== VIMP Selenoprotein S in Homo sapiens ==

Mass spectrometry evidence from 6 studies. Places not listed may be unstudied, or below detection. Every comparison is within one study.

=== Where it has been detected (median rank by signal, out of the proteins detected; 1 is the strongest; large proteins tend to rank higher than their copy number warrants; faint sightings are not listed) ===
• Hs 578T cells: rank 3400 of 5800 (1 study)
• bone marrow mesenchymal stem cells: rank 4200 of 7100 (1 study)
• breast tumor: rank 4100 of 6700 (1 study)
• LM2 cells: rank 4900 of 7400 (1 study)
• ARPE-19 cells: rank 5400 of 8300 (1 study)

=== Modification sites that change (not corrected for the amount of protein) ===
• S117 phosphorylation (A0A182DWI4): 4 days vs 0 min of differentiation, in human pluripotent stem cells differentiating into cerebral organoids: 1.7× lower (n=4)
• S117 phosphorylation (A0A182DWI4): 8 days vs 0 min of differentiation, in human pluripotent stem cells differentiating into cerebral organoids: 1.6× lower (n=4)